Cecal cationic metabolites in mice housed at 4 °C versus 22 °C

Mice were kept for 7 days in the cold (4 °C) or at a standard 22 °C, and their cecal contents were profiled by capillary electrophoresis–mass spectrometry in positive ion mode. Cold exposure makes mice eat substantially more to fuel heat production, which alters the amount and passage of food through the gut.

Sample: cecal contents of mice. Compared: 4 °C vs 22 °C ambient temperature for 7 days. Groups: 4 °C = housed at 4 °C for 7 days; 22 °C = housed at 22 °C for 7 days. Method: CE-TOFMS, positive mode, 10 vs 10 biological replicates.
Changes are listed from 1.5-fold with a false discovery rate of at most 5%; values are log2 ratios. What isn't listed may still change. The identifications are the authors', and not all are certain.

Of 135 compounds compared, 4 were higher and 5 lower in “4 °C” than in “22 °C”.

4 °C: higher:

| Compound | Log2 fold change | Consistent replicates |
| --- | --- | --- |
| SDMA | +1.0 | 9/10 |
| beta-Alanyl-lysine | +1.0 | 10/10 |
| 5-Oxoproline | +0.8 | 10/10 |
| Homoserine | +0.7 | 10/10 |

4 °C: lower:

| Compound | Log2 fold change | Consistent replicates |
| --- | --- | --- |
| Putrescine | -1.0 | 9/10 |
| Ornithine | -0.8 | 9/10 |
| N-Acetylhistamine | -0.6 | 10/10 |
| Pyridoxamine | -0.6 | 10/10 |
| Choline | -0.6 | 10/10 |

Putrescine and its precursor ornithine fall in cold-exposed mice, and the putrescine fall mirrors its rise at 36 °C. Changes overall are few and modest, at most about twofold.